## YTHDF2 – YTH domain-containing protein in Gallus gallus

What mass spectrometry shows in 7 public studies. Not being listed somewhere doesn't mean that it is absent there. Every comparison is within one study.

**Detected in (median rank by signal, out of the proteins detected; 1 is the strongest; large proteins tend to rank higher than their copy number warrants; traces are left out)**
- midbrain | rank 1700 of 5800 (1 study)
- brain | rank 1900 of 6300 (1 study)
- bursa of Fabricius (Gallus gallus with Reticuloendotheliosis virus) | rank 1800 of 5600 (1 study)
- DT40 cells | rank 1900 of 5100 (2 studies)
- chondrogenic micromass culture | rank 3100 of 5900 (1 study)

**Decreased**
- day 15 vs day 1 of chondrogenic culture, in chondrogenic micromass cultures from chicken embryonic limb bud chondroprogenitor cells: 2.5x (n=3)
- day 6 vs day 1 of chondrogenic culture, in chondrogenic micromass cultures from chicken embryonic limb bud chondroprogenitor cells: 2.2x (n=3)

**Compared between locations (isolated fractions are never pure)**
- migrasomes (collagen) vs cell body, in Gallus gallus embryo cells: 2.2x lower (n=3)
- migrasomes (trypsin) vs cell body, in Gallus gallus embryo cells: 2.8x lower (n=2)